# Emiliania huxleyi EMIHUDRAFT_354643, Inosine/uridine-preferring nucleoside hydrolase domain-containing protein

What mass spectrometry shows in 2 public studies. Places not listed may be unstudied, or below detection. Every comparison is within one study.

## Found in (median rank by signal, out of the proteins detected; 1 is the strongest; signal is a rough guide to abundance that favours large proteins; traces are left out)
* cultured cells	#1400 of 2900 (2 studies, 800 to 1900)

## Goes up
* Emiliania huxleyi cultures | 100 nM HHQ vs DMSO control | 4.1-fold (n=4)
* axenic Emiliania huxleyi CCMP2090 cultures | 100 ng/ml HHQ vs DMSO vehicle control | 2.9-fold (n=4)